**DRG1 (Developmentally regulated GTP binding protein 1) in Gallus gallus [F1NX13]**

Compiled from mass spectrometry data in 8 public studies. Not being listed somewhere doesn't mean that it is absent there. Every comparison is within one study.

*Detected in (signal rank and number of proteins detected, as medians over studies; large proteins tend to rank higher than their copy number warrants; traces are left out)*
- DT40 cells [rank 700 of 5100 (2 studies, 500 to 900)]
- bursa of Fabricius (Gallus gallus with Reticuloendotheliosis virus) [rank 900 of 5600 (1 study)]
- midbrain [rank 990 of 5800 (1 study)]
- chondrogenic micromass culture [rank 1500 of 5900 (1 study)]
- embryonic fibroblasts [rank 1000 of 2300 (1 study)]
- brain [rank 2200 of 6300 (1 study)]
- liver [rank 2100 of 5300 (1 study)]